**Homo sapiens Lipoyl amidotransferase LIPT1, mitochondrial (LIPT1)**

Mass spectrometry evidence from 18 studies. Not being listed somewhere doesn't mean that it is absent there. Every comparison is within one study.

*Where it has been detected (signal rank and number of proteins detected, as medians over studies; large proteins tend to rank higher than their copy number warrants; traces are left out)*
* LS180 cells — no. 4300 of 11000 (1 study)
* THP-1 macrophages (Homo sapiens with Vaccinia virus) — no. 4600 of 7200 (1 study)
* Ramos cells — no. 4600 of 6800 (1 study)
* THP-1 macrophages — no. 4700 of 7100 (1 study)
* Huh7 cells — no. 5300 of 8600 (2 studies, 5100 to 5400)
* lymphoma cell lines — no. 5800 of 9100 (1 study)
* iPSC-derived macrophages — no. 6300 of 9100 (1 study)

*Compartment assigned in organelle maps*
* mitochondrial matrix — HCC827 cells, NCI-H322 cells, U251 cells
* mitochondrial membrane — HCC827 cells, MCF7 cells

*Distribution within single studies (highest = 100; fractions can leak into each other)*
* Kasumi-2 cells 100, COG-LL-355h cells 88, COG-LL-402h cells 82, NALM-6 cells 74, down to MOLT-3 cells 33

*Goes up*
* human LNCaP prostate cancer cells vs human RWPE-1 benign prostate epithelial cells; LNCaP prostate cancer cells vs benign RWPE-1 cells, both in MEM: quantified only in LNCaP (n=3)
* human PC3 prostate cancer cells vs human RWPE-1 benign prostate epithelial cells; PC3 prostate cancer cells vs benign RWPE-1 cells, both in MEM: quantified only in PC3 (n=3)
* human PSN1 pancreatic cancer cells; JNJ-64619178 plus indisulam (96 h) vs DMSO: 1.7-fold (n=8)
* in vitro differentiated human SGBS adipocytes; rosiglitazone vs DMSO (8 days): 1.8-fold (n=3)
* in vitro differentiated human SGBS adipocytes; 10 µM TBBPS vs DMSO (8 days): 1.9-fold (n=4)
* in vitro differentiated human SGBS adipocytes; 10 µM TCBPS vs DMSO (8 days): 1.7-fold (n=4)
* chromatin fraction of human U2OS cells; H2O2 (60 min) vs untreated: 2.1-fold (n=4)
* human UM-Chor1 chordoma cells expressing Cas9; TBXT-inhibiting DARPin D4 vs control DARPin E3_5, both with non-targeting sgRNA: 1.9-fold (n=3)
* human UM-Chor1 chordoma cells expressing Cas9; TBXT-inhibiting DARPin D4 vs control DARPin E3_5, both with IGFBP3 knockout: 1.8-fold (n=3)

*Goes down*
* human OCI-Ly8 diffuse large B cell lymphoma cells; EZH2 inhibitor vs DMSO: 1.6-fold (n=4)
* human PANC-1 pancreatic cancer cells; RMC-7977 (168 h) vs DMSO: 1.9-fold (n=3)
* human U251 glioblastoma cells under continuous temozolomide treatment; temozolomide for 21 days vs untreated: 1.7-fold (n=5)

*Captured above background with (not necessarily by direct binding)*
* nucleic acid affinity pull-downs from lysates of human THP-1 cells; RNA:ISD hybrid vs single-stranded ISD DNA: 2.4-fold (n=3)